**cysE (Serine O-acetyltransferase), Pseudomonas putida**

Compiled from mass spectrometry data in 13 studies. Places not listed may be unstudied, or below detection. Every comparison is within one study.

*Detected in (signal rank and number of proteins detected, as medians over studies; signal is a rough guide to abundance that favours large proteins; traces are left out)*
  cultured cells  #1100 of 2100 (12 studies, middle half 1000 to 1200)

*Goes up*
  CRISPRi PP_0368+PP_0751+PP_0813 vs control strain [Pseudomonas putida KT2440 CRISPRi strains engineered for isoprenol production]: 1.7-fold (n=3)
  CRISPRi PP_0751+PP_0814+PP_4189 vs control strain [Pseudomonas putida KT2440 CRISPRi strains engineered for isoprenol production]: 1.7-fold (n=3)
  CRISPRi PP_0812+PP_0813+PP_0814 vs control strain [Pseudomonas putida KT2440 CRISPRi strains engineered for isoprenol production]: 1.5-fold (n=3)

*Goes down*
  2-aminoethylphosphonate as sole phosphorus source vs low phosphate [membrane-enriched fraction of cultured Pseudomonas putida BIRD-1 ΔaepXVW mutant cells]: 4.7-fold (n=3)
  acetate vs glucose as carbon source [Pseudomonas putida KT2440 wild-type strain cultures]: 2.4-fold (n=3)